== Type IIb versus type I fibers laser-microdissected from mouse skeletal muscle ==

Mouse skeletal muscle sections were immunostained for myosin heavy chain isoforms, and type IIb and type I fibers were cut out separately by laser microdissection for label-free proteomics. Type IIb fibers express MYH4, occur in rodents but not in humans, and are the fastest and most glycolytic fiber type. Type I fibers are slow and oxidative.

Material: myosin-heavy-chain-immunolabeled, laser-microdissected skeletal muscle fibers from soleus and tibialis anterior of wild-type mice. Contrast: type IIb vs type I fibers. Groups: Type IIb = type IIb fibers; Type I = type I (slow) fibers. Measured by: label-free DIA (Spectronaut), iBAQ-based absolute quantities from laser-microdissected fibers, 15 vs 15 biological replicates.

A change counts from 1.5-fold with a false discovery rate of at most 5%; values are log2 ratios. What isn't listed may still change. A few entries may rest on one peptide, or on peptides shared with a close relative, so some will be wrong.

Of 555 proteins tested, 101 were higher and 107 lower in “Type IIb” than in “Type I”.

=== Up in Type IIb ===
Hspa2 [P17156]: +5.5, 7/7 agree; Sqor [Q9R112]: +4.2, 2/2 agree; Hdac4 [Q6NZM9]: +3.6, 15/15 agree; Actn3 [O88990]: +3.4, 15/15 agree; Mybpc2 [Q5XKE0]: +3.3, 15/15 agree; Camk2a [F8WIS9]: +3.2, 14/14 agree; Slc16a3 [P57787]: +3.2, 12/12 agree; Pdlim7 [Q8BVJ7]: +3.2, 15/15 agree; Farsb [Q9WUA2]: +3.1, 15/15 agree; Myom2 [Q14BI5]: +3.1, 15/15 agree; Pon3 [Q62087]: +3.0, 12/12 agree.
Phkb [Q7TSH2]: +3.0, 15/15 agree; Pgam2 [O70250]: +3.0, 14/15 agree; Tnnc2 [P20801]: +3.0, 15/15 agree; Phkg1 [P07934]: +3.0, 13/13 agree; Prr33 [Q8C494]: +2.8, 2/2 agree; Stac3 [Q8BZ71]: +2.7, 11/13 agree; Mylpf [F6ULR7]: +2.7, 15/15 agree; Pgm1 [Q9D0F9]: +2.5, 15/15 agree; Ampd1 [Q3V1D3]: +2.5, 15/15 agree; Myh4 [Q5SX39]: +2.4, 15/15 agree; Predicted gene 20425 (E9Q035): +2.3, 15/15 agree.
Ank1 [G3UXF4]: +2.2, 6/6 agree; Aldoa [P05064]: +2.2, 15/15 agree; Tnni2 [P13412]: +2.2, 15/15 agree; Atp2a1 [Q8R429]: +2.1, 15/15 agree; Ckm [P07310]: +2.0, 14/15 agree; Mospd1 [Q8VEL0]: +2.0, 14/14 agree; Pgk1 [P09411]: +2.0, 13/14 agree; Hspa12b [Q9CZJ2]: +2.0, 3/3 agree; Atl2 [Q6PA06]: +1.9, 15/15 agree; Tmod1 [P49813]: +1.9, 15/15 agree; Ahnak [E9Q616]: +1.8, 15/15 agree.
Tmem38a [Q3TMP8]: +1.8, 15/15 agree; Trdn [E9Q9K5]: +1.8, 15/15 agree; Myh8 [P13542]: +1.7, 12/13 agree; Myl11 [P97457]: +1.7, 15/15 agree; Pbxip1 [Q3TVI8]: +1.7, 15/15 agree; Dhrs7c [Q8CHS7]: +1.7, 15/15 agree; Tecr [Q9CY27]: +1.7, 15/15 agree; Pygm [Q9WUB3]: +1.7, 15/15 agree; Agl [F8VPN4]: +1.6, 13/15 agree; Actg2 [P63268]: +1.6, 12/15 agree; Myoz1 [Q9JK37]: +1.6, 15/15 agree.
Myl1 [P05977]: +1.6, 15/15 agree; Eno3 [P21550]: +1.6, 14/15 agree; Synm [Q70IV5]: +1.6, 15/15 agree; Eno1 [P17182]: +1.6, 15/15 agree; Cacna2d1 [O08532]: +1.5, 15/15 agree; Mfn2 [Q80U63]: +1.5, 9/9 agree; Tpi1 [P17751]: +1.5, 15/15 agree; Rpn1 [Q91YQ5]: +1.5, 15/15 agree; Nomo1 [Q6GQT9]: +1.4, 8/9 agree; Pfkm [P47857]: +1.4, 15/15 agree; Sypl2 [O89104]: +1.4, 15/15 agree.
Fundc2 [Q9D6K8]: +1.4, 13/14 agree; Rab10 [P61027]: +1.4, 14/14 agree; Jup [Q02257]: +1.4, 3/3 agree; Capza2 [P47754]: +1.4, 15/15 agree; Pkm [P52480]: +1.3, 15/15 agree; Nipsnap2 [O55126]: +1.3, 10/12 agree; Fitm1 [Q91V79]: +1.2, 15/15 agree; Casq1 [O09165]: +1.2, 14/15 agree; Pcyox1 [Q9CQF9]: +1.2, 13/13 agree; Rpl22 [P67984]: +1.2, 8/8 agree; Ak1 [Q9R0Y5]: +1.2, 15/15 agree.
Mybph [P70402]: +1.2, 8/11 agree; Scn4b [Q7M729]: +1.1, 14/15 agree; Ddost [O54734]: +1.1, 15/15 agree; Rtn2 [O70622]: +1.1, 15/15 agree; Capzb [P47757]: +1.0, 15/15 agree; Aimp2 [Q8R010]: +1.0, 11/11 agree; Cap2 [Q9CYT6]: +1.0, 10/12 agree; Ech1 [O35459]: +1.0, 15/15 agree; Maob [Q8BW75]: +0.9, 11/13 agree; Cycs [P62897]: +0.9, 11/15 agree; Rpl8 [P62918]: +0.9, 10/11 agree.
Myh1 [Q5SX40]: +0.9, 15/15 agree; Uqcrh [P99028]: +0.8, 14/15 agree; Jph2 [Q9ET78]: +0.8, 15/15 agree; Idh3g [P70404]: +0.8, 13/15 agree; Hhatl [Q9D1G3]: +0.8, 15/15 agree; Rtn4 [Q99P72]: +0.8, 15/15 agree; Eprs1 [Q8CGC7]: +0.8, 13/15 agree; Tmod4 [Q9JLH8]: +0.8, 15/15 agree; Capn1 [O35350]: +0.7, 13/15 agree; Ndufb5 [Q9CQH3]: +0.7, 15/15 agree; Gapdh [P16858]: +0.7, 15/15 agree.
Pdhx [Q8BKZ9]: +0.7, 13/15 agree; Srl [Q7TQ48]: +0.7, 13/15 agree; Fitm2 [P59266]: +0.7, 10/13 agree; Pcca [Q91ZA3]: +0.7, 14/15 agree; Cyb5r1 [Q9DB73]: +0.6, 11/15 agree; Pccb [Q99MN9]: +0.6, 13/15 agree; Rab7a [P51150]: +0.6, 11/15 agree; Apobec2 [Q9WV35]: +0.6, 11/15 agree; Eef2 [P58252]: +0.6, 14/15 agree; Lrpprc [Q6PB66]: +0.6, 15/15 agree; Dbt [P53395]: +0.6, 15/15 agree.
Mdh2 [P08249]: +0.6, 13/15 agree; Camk2g [Q923T9]: +0.6, 13/15 agree.

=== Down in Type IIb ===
Agpat3 [Q9D517]: -7.7, 5/5 agree; Myl2 [P51667]: -6.8, 13/13 agree; Myl3 [P09542]: -6.3, 15/15 agree; Myl6b [Q8CI43]: -6.1, 3/3 agree; Etfb [Q9DCW4]: -5.7, 3/3 agree; Mcu [Q3UMR5]: -4.8, 13/13 agree; Atp2a2 [O55143]: -4.7, 15/15 agree; Myoz2 [Q9JJW5]: -4.5, 11/11 agree; Hspa1a [Q61696]: -4.3, 2/2 agree; Lmod2 [Q3UHZ5]: -4.3, 3/3 agree; Ldhb [P16125]: -4.2, 9/9 agree; Dnajb4 [Q9D832]: -3.7, 2/2 agree.
Psmd11 [Q8BG32]: -3.6, 14/15 agree; Xirp2 [Q4U4S6]: -3.5, 5/6 agree; Idh2 [P54071]: -3.4, 15/15 agree; Synpo [Q8CC35]: -3.0, 15/15 agree; Hspb7 [P35385]: -2.9, 3/3 agree; Mtarc2 [Q922Q1]: -2.9, 13/14 agree; Prdx5 [P99029]: -2.8, 8/9 agree; Sptan1 [P16546]: -2.8, 8/11 agree; Actn2 [Q9JI91]: -2.7, 15/15 agree; Bdh1 [Q80XN0]: -2.7, 15/15 agree; Atp1a1 [Q8VDN2]: -2.6, 4/5 agree; Tpm3 [E9Q7Q3]: -2.6, 13/15 agree.
Myom3 [A2ABU4]: -2.5, 15/15 agree; Timm50 [Q9D880]: -2.4, 7/7 agree; Uncharacterized protein C4orf54 homolog (E0CYV9): -2.4, 6/6 agree; Tnxb [O35452]: -2.3, 6/6 agree; Got1 [P05201]: -2.3, 7/10 agree; Dnajc11 [Q5U458]: -2.3, 13/13 agree; Actr1a [P61164]: -2.2, 12/13 agree; Cryab [P23927]: -2.2, 15/15 agree; Naca [P70670]: -2.1, 15/15 agree; Mtco1 [P00397]: -2.0, 8/10 agree; Igkc [P01837]: -2.0, 11/12 agree; Wfs1 [P56695]: -2.0, 9/11 agree.
Actr1b [Q8R5C5]: -2.0, 5/5 agree; Cenpv [Q9CXS4]: -1.9, 10/10 agree; Cpt2 [P52825]: -1.9, 11/11 agree; Mrpl4 [Q9DCU6]: -1.9, 3/3 agree; Vcl [Q64727]: -1.8, 12/14 agree; Psmb1 [O09061]: -1.8, 3/3 agree; Prdx2 [Q61171]: -1.8, 7/7 agree; Lnpk [Q7TQ95]: -1.8, 9/9 agree; Afg3l2 [Q8JZQ2]: -1.8, 14/15 agree; Mtx2 [O88441]: -1.7, 12/13 agree; Trim72 [Q1XH17]: -1.6, 15/15 agree; Slc27a1 [Q60714]: -1.6, 14/14 agree.
Immt [E9Q800]: -1.6, 12/15 agree; Dmd [P11531]: -1.6, 12/15 agree; Mfn1 [Q811U4]: -1.6, 7/9 agree; Plin4 [O88492]: -1.6, 14/15 agree; Lama4 [P97927]: -1.6, 6/7 agree; Ddx1 [Q91VR5]: -1.6, 4/4 agree; Ndufa7 [Q9Z1P6]: -1.6, 8/11 agree; Eci1 [P42125]: -1.5, 9/9 agree; Rab18 [P35293]: -1.5, 7/7 agree; Arpc4 [P59999]: -1.5, 7/7 agree; Hspb6 [Q5EBG6]: -1.5, 7/7 agree; Myot [Q9JIF9]: -1.5, 15/15 agree.
Myo1c [Q9WTI7]: -1.4, 12/15 agree; Mdh1 [P14152]: -1.4, 8/11 agree; Canx [P35564]: -1.4, 12/13 agree; Lamb2 [Q61292]: -1.4, 15/15 agree; Pdk4 [O70571]: -1.4, 8/11 agree; Smpd2 [O70572]: -1.3, 6/6 agree; Des [P31001]: -1.3, 15/15 agree; Bag3 [Q9JLV1]: -1.3, 14/14 agree; Mrpl12 [Q9DB15]: -1.3, 10/10 agree; Slc16a1 [P53986]: -1.2, 6/7 agree; Atp1b1 [P14094]: -1.2, 15/15 agree; Nid2 [O88322]: -1.2, 14/15 agree.
Sptb [Q3UGX2]: -1.2, 14/14 agree; Hnrnpu [Q8VEK3]: -1.1, 11/12 agree; Coq3 [Q8BMS4]: -1.1, 8/9 agree; Map4 [P27546]: -1.1, 6/8 agree; Coq6 [Q8R1S0]: -1.1, 14/15 agree; Etfa [Q99LC5]: -1.1, 10/12 agree; Hspb8 [Q9JK92]: -1.1, 8/8 agree; Myh9 [Q8VDD5]: -1.0, 11/14 agree; H4c1 [P62806]: -1.0, 15/15 agree; Fam162a [Q9D6U8]: -1.0, 14/15 agree; Sacm1l [Q9EP69]: -0.9, 12/15 agree; Rab11b [P46638]: -0.9, 9/12 agree.
Fhl3 [Q9R059]: -0.9, 12/13 agree; Vim [P20152]: -0.9, 15/15 agree; Dync1h1 [Q9JHU4]: -0.9, 14/15 agree; Nrap [Q80XB4]: -0.9, 10/11 agree; Eef1g [Q9D8N0]: -0.8, 10/13 agree; Cd36 [Q08857]: -0.8, 15/15 agree; Atp5f1a [Q03265]: -0.8, 15/15 agree; Psmc6 [P62334]: -0.8, 11/14 agree; Lmna [P48678]: -0.8, 14/15 agree; Q8BWType: -0.8, 14/15 agree; Slc25a20 [Q9Z2Z6]: -0.8, 15/15 agree; H1-0 [P10922]: -0.8, 14/15 agree.
Hadha [Q8BMS1]: -0.8, 15/15 agree; Acadvl [P50544]: -0.7, 15/15 agree; Cdh13 [Q9WTR5]: -0.7, 11/15 agree; Rplp0 [P14869]: -0.7, 13/15 agree; Atp5me [Q06185]: -0.7, 15/15 agree; Pdlim3 [O70209]: -0.7, 13/15 agree; Coq8a [Q60936]: -0.7, 15/15 agree; Tgm2 [P21981]: -0.6, 15/15 agree; Fbn1 [Q61554]: -0.6, 14/15 agree; Atp5mf [P56135]: -0.6, 14/15 agree; Arl6ip5 [Q8R5J9]: -0.6, 14/15 agree.

Glycolytic and glycogen-handling enzymes (PGAM2, PGK1, ALDOA, TPI1, PGM1, phosphorylase kinase subunits) and fast-fiber proteins such as alpha-actinin-3, fast myosin-binding protein C and fast troponins are higher in type IIb fibers. Slow-fiber isoforms and lactate dehydrogenase B are lower. Type I fibers come mostly from the soleus and type IIb from the tibialis anterior, so muscle of origin differs as well. The very large folds likely reflect proteins close to the detection limit in one fiber type. Values are shares of each sample's total protein, not absolute amounts.